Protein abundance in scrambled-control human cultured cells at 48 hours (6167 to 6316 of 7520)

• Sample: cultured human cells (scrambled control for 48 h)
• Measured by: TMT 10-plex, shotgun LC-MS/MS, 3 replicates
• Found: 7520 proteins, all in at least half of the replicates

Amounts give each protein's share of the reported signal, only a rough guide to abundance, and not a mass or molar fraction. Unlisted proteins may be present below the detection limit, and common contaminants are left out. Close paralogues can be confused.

rank	gene name	name	amount (ppm)
6167	CCDC91	Coiled-coil domain-containing protein 91	1.9
6168	TNFAIP3	Tumor necrosis factor alpha-induced protein 3	1.9
6169	SIAE	Sialate O-acetylesterase	1.9
6170	CYP1B1	Cytochrome P450 1B1	1.9
6171	SLC38A4	Sodium-coupled neutral amino acid transporter 4	1.9
6172	ABCD4	Lysosomal cobalamin transporter ABCD4	1.9
6173	NTAN1	Protein N-terminal asparagine amidohydrolase	1.9
6174	MBD1	Methyl-CpG-binding domain protein 1	1.9
6175	TSPAN8	Tetraspanin-8	1.9
6176	TSR2	Pre-rRNA-processing protein TSR2 homolog	1.9
6177	ANAPC10	Anaphase-promoting complex subunit 10	1.9
6178	RNF185	E3 ubiquitin-protein ligase RNF185	1.9
6179	PREPL	Prolyl endopeptidase-like	1.9
6180	WDR83	WD repeat domain-containing protein 83	1.9
6181	HERC6	Probable E3 ubiquitin-protein ligase HERC6	1.9
6182	TADA2B	Transcriptional adapter 2-beta	1.9
6183	ZDHHC2	Palmitoyltransferase ZDHHC2	1.9
6184	PIEZO1	Piezo-type mechanosensitive ion channel component 1	1.9
6185	FARP1	FERM, ARHGEF and pleckstrin domain-containing protein 1	1.9
6186	SIDT2	SID1 transmembrane family member 2	1.9
6187	AP5Z1	AP-5 complex subunit zeta-1	1.9
6188	WWTR1	WW domain-containing transcription regulator protein 1	1.9
6189	ISG20	Interferon-stimulated gene 20 kDa protein	1.9
6190	DUS1L	tRNA-dihydrouridine(16/17) synthase [NAD(P)(+)]-like	1.9
6191	BAD	Bcl2-associated agonist of cell death	1.9
6192	TMEM201	Transmembrane protein 201	1.9
6193	RNPC3	RNA-binding region-containing protein 3	1.9
6194	RAET1G	UL-16 binding protein 5	1.9
6195	REEP4	Receptor expression-enhancing protein 4	1.9
6196	GCNT2	N-acetyllactosaminide beta-1,6-N-acetylglucosaminyl-transferase	1.9
6197	KAT5	Histone acetyltransferase KAT5	1.8
6198	RCHY1	RING finger and CHY zinc finger domain-containing protein 1	1.8
6199	MRTFB	Myocardin-related transcription factor B	1.8
6200	MRTFA	Myocardin-related transcription factor A	1.8
6201	IFT56	Intraflagellar transport protein 56	1.8
6202	ALPP	Alkaline phosphatase, placental type	1.8
6203	BLOC1S2	Biogenesis of lysosome-related organelles complex 1 subunit 2	1.8
6204	NAGA	Alpha-N-acetylgalactosaminidase	1.8
6205	LMBRD2	G-protein coupled receptor-associated protein LMBRD2	1.8
6206	SECTM1	Secreted and transmembrane protein 1	1.8
6207	TAF1B	TATA box-binding protein-associated factor RNA polymerase I subunit B	1.8
6208	ZFY	Zinc finger Y-chromosomal protein	1.8
6209	LDAH	Lipid droplet-associated hydrolase	1.8
6210	ZFYVE28	Lateral signaling target protein 2 homolog	1.8
6211	LATS1	Serine/threonine-protein kinase LATS1	1.8
6212	G0S2	G0/G1 switch protein 2	1.8
6213	LYPLAL1	Lysophospholipase-like protein 1	1.8
6214	AIRIM	AFG2-interacting ribosome maturation factor	1.8
6215	GARRE1	Granule associated Rac and RHOG effector protein 1	1.8
6216	BOD1	Biorientation of chromosomes in cell division protein 1	1.8
6217	PET100	Protein PET100 homolog, mitochondrial	1.8
6218	TCF25	Ribosome quality control complex subunit TCF25	1.8
6219	MOB3C	MOB kinase activator 3C	1.8
6220	IKZF5	Zinc finger protein Pegasus	1.8
6221	ARMC1	Armadillo repeat-containing protein 1	1.8
6222	ZNF106	Zinc finger protein 106	1.8
6223	USP1	Ubiquitin carboxyl-terminal hydrolase 1	1.8
6224	ABRAXAS1	BRCA1-A complex subunit Abraxas 1	1.8
6225	TRAF7	E3 ubiquitin-protein ligase TRAF7	1.8
6226	ACAN	Aggrecan core protein	1.8
6227	FBXW8	F-box/WD repeat-containing protein 8	1.8
6228	POLR3F	DNA-directed RNA polymerase III subunit RPC6	1.8
6229	NRG1	Pro-neuregulin-1, membrane-bound isoform	1.8
6230	OTUB2	Ubiquitin thioesterase OTUB2	1.8
6231	GRB10	Growth factor receptor-bound protein 10	1.8
6232	NFYB	Nuclear transcription factor Y subunit beta	1.8
6233	MAST3	Microtubule-associated serine/threonine-protein kinase 3	1.8
6234	ATP11A	Phospholipid-transporting ATPase IH	1.8
6235	SAMD4B	Protein Smaug homolog 2	1.8
6236	CD14	Monocyte differentiation antigen CD14	1.8
6237	NSMCE4A	Non-structural maintenance of chromosomes element 4 homolog A	1.8
6238	PLEKHA8	Pleckstrin homology domain-containing family A member 8	1.8
6239	ITGB3	Integrin beta-3	1.8
6240	ZNF511	Zinc finger protein 511	1.8
6241	RPUSD3	Mitochondrial mRNA pseudouridine synthase RPUSD3	1.8
6242	DIPK2A	Divergent protein kinase domain 2A	1.8
6243	DDX60L	Probable ATP-dependent RNA helicase DDX60-like	1.8
6244	DGAT1	Diacylglycerol O-acyltransferase 1	1.8
6245	MCU	Calcium uniporter protein, mitochondrial	1.8
6246	MB21D2	Nucleotidyltransferase MB21D2	1.8
6247	UNC119	Protein unc-119 homolog A	1.8
6248	MEGF9	Multiple epidermal growth factor-like domains protein 9	1.8
6249	DHODH	Dihydroorotate dehydrogenase (quinone), mitochondrial	1.8
6250	ZMYM5	Zinc finger MYM-type protein 5	1.8
6251	PDK1	[Pyruvate dehydrogenase (acetyl-transferring)] kinase isozyme 1, mitochondrial	1.7
6252	AMDHD1	Probable imidazolonepropionase	1.7
6253	FZD8	Frizzled-8	1.7
6254	C9orf40	Uncharacterized protein C9orf40	1.7
6255	ZHX3	Zinc fingers and homeoboxes protein 3	1.7
6256	MALSU1	Mitochondrial assembly of ribosomal large subunit protein 1	1.7
6257	SMYD4	Protein-lysine N-methyltransferase SMYD4	1.7
6258	PIGU	GPI-anchor transamidase component PIGU	1.7
6259	PLCL2	Inactive phospholipase C-like protein 2	1.7
6260	LAYN	Layilin	1.7
6261	RAD17	Cell cycle checkpoint protein RAD17	1.7
6262	NSL1	Kinetochore-associated protein NSL1 homolog	1.7
6263	STN1	CST complex subunit STN1	1.7
6264	MFSD6	Major facilitator superfamily domain-containing protein 6	1.7
6265	LRATD2	Protein LRATD2	1.7
6266	KLHDC2	Kelch domain-containing protein 2	1.7
6267	KYAT1	Kynurenine--oxoglutarate transaminase 1	1.7
6268	MTHFR	Methylenetetrahydrofolate reductase (NADPH)	1.7
6269	CDC42SE1	CDC42 small effector protein 1	1.7
6270	KCNAB2	Voltage-gated potassium channel subunit beta-2	1.7
6271	SP3	Transcription factor Sp3	1.7
6272	MND1	Meiotic nuclear division protein 1 homolog	1.7
6273	PLPP1	Phospholipid phosphatase 1	1.7
6274	B3GALNT2	UDP-GalNAc:beta-1,3-N-acetylgalactosaminyltransferase 2	1.7
6275	TROAP	Tastin	1.7
6276	PCNX3	Pecanex-like protein 3	1.7
6277	PLEK2	Pleckstrin-2	1.7
6278	MRPS11	Small ribosomal subunit protein uS11m	1.7
6279	ABT1	Activator of basal transcription 1	1.7
6280	FBXO2	F-box only protein 2	1.7
6281	PHF2	Lysine-specific demethylase PHF2	1.7
6282	CAMK1	Calcium/calmodulin-dependent protein kinase type 1	1.7
6283	PYCARD	Apoptosis-associated speck-like protein containing a CARD	1.7
6284	LRP12	Low-density lipoprotein receptor-related protein 12	1.7
6285	POLR2D	DNA-directed RNA polymerase II subunit RPB4	1.7
6286	THAP12	52 kDa repressor of the inhibitor of the protein kinase	1.7
6287	SIAH1	E3 ubiquitin-protein ligase SIAH1	1.7
6288	TMEM181	Transmembrane protein 181	1.7
6289	SNX19	Sorting nexin-19	1.7
6290	FAM185A	Protein FAM185A	1.7
6291	EPCAM	Epithelial cell adhesion molecule	1.7
6292	KIAA1143	Uncharacterized protein KIAA1143	1.7
6293	PITPNM1	Membrane-associated phosphatidylinositol transfer protein 1	1.7
6294	DDX60	Probable ATP-dependent RNA helicase DDX60	1.7
6295	MFSD14A	Hippocampus abundant transcript 1 protein	1.7
6296	LRIG2	Leucine-rich repeats and immunoglobulin-like domains protein 2	1.7
6297	TRMT13	tRNA:m(4)X modification enzyme TRM13 homolog	1.7
6298	ZNF609	Zinc finger protein 609	1.7
6299	TLE5	TLE family member 5	1.7
6300	DIS3L	DIS3-like exonuclease 1	1.7
6301	FILIP1L	Filamin A-interacting protein 1-like	1.7
6302	PRKAB1	5'-AMP-activated protein kinase subunit beta-1	1.7
6303	IKBKE	Inhibitor of nuclear factor kappa-B kinase subunit epsilon	1.7
6304	BCAS3	BCAS3 microtubule associated cell migration factor	1.7
6305	NOL3	Nucleolar protein 3	1.7
6306	TEPSIN	AP-4 complex accessory subunit Tepsin	1.7
6307	ARHGEF10	Rho guanine nucleotide exchange factor 10	1.7
6308	CENPM	Centromere protein M	1.7
6309	PPL	Periplakin	1.7
6310	DNASE1L1	Deoxyribonuclease-1-like 1	1.7
6311	PIGH	Phosphatidylinositol N-acetylglucosaminyltransferase subunit H	1.7
6312	R3HCC1L	Coiled-coil domain-containing protein R3HCC1L	1.7
6313	PANX1	Pannexin-1	1.6
6314	DCUN1D3	DCN1-like protein 3	1.6
6315	TIMM8A	Mitochondrial import inner membrane translocase subunit Tim8 A	1.6
6316	GDPGP1	GDP-D-glucose phosphorylase 1	1.6